## apt – Adenine phosphoribosyltransferase, Bacillus subtilis

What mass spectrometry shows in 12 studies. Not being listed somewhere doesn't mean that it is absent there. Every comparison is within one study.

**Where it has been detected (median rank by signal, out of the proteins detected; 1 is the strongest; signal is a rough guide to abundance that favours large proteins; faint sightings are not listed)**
* cultured cells; rank 240 of 1600 (7 studies, 140 to 500)
* pellicle biofilm; rank 460 of 2500 (1 study)
* spores; rank 370 of 1500 (2 studies, 360 to 380)
* spores and germinating cells; rank 360 of 1500 (1 study)

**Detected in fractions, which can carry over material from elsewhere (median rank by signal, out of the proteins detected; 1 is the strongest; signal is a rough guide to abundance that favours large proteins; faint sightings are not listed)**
* cultured cells, soluble fraction; rank 200 of 1700 (1 study)
* cultured cells, cytosol; rank 240 of 1100 (1 study)

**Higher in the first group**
* ymcA deletion vs wild type, late exponential phase [Bacillus subtilis 168 cells grown in LB]: 1.8-fold (n=4)
* ymcA deletion vs (p)ppGpp0 parent, late exponential phase [Bacillus subtilis 168 cells grown in LB]: 2-fold (n=4)

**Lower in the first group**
* 3% ethanol (60 min) vs untreated, in stressosome deletion strain [Bacillus subtilis PY79 cells with clean deletion of rsbRA-rsbS and all other stressosome components]: 1.6-fold (n=3)
* 3% ethanol (60 min) vs untreated, in rsbRA/rsbS stop-codon strain [Bacillus subtilis PY79 cells with stop codons in rsbRA and rsbS and deletion of other stressosome components]: 1.6-fold (n=3)
* 60 min at 54 °C vs before heat shock, wild type [Bacillus subtilis cultures grown in LB medium at 37 °C]: 1.9-fold (n=3)
* transition phase vs late exponential phase, wild type [Bacillus subtilis 168 cells grown in LB]: 1.9-fold (n=4)
* 20 h vs 8 h of biofilm growth [pellicle biofilm of Bacillus subtilis NCIB 3610]: 1.7-fold (n=3)
* 32 h vs 8 h of biofilm growth [pellicle biofilm of Bacillus subtilis NCIB 3610]: 1.7-fold (n=3)